# Blood metabolites of adolescents with polycystic ovary syndrome during an insulin clamp

Adolescent girls with polycystic ovary syndrome, a common endocrine disorder often accompanied by insulin resistance, underwent a clamp study. In the standard hyperinsulinaemic clamp, insulin is infused while glucose is given to hold blood sugar steady. Blood drawn into EDTA tubes 270 minutes into the clamp was compared with blood taken at its start.

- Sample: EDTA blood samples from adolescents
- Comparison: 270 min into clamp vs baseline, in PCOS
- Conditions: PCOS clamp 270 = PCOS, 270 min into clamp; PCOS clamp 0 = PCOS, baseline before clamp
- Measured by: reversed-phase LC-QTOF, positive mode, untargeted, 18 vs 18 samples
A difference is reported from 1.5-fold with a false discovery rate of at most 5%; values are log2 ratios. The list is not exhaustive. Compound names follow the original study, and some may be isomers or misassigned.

Of 73 compounds compared, 4 were higher and 10 lower in “PCOS clamp 270” than in “PCOS clamp 0”.

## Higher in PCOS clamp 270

| molecule | log2 fold change |
| --- | --- |
| 3-Dehydroshikimic acid | +0.9 |
| dUMP | +0.7 |
| Glycerophosphocholine | +0.7 |
| Phosphocholine | +0.7 |

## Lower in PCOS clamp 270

| compound | log2 fold change |
| --- | --- |
| Alpha-linolenic acid | -1.8 |
| Glycochenodeoxycholic acid | -1.8 |
| CAR 12:1 (tentative) | -1.7 |
| Hexanoylcarnitine (tentative) | -1.6 |
| PC 16:0_18:0 | -1.2 |
| Glycocholic acid | -1.1 |
| CAR 20:0 (tentative) | -1.0 |
| Hypoxanthine | -1.0 |
| 3-Hydroxybenzaldehyde | -0.7 |
| Nicotinamide | -0.6 |

Medium-chain acylcarnitines and alpha-linolenic acid fall during the clamp, as expected when insulin suppresses fat breakdown and fatty-acid oxidation; a phosphatidylcholine also falls. Sucrose and mannitol are not made by human metabolism, so their rise probably reflects infused solutions or intake and not host physiology.